# Neurospora crassa NCU00080 (DUF1295 domain-containing protein) [Q7RX70]

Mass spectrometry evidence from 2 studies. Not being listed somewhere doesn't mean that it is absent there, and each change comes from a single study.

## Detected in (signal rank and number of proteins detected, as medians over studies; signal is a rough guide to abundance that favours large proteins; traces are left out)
• cultured cells [no. 1000 of 3600 (1 study)]
• conidia [no. 2000 of 3600 (1 study)]
• mycelium [no. 2100 of 3600 (1 study)]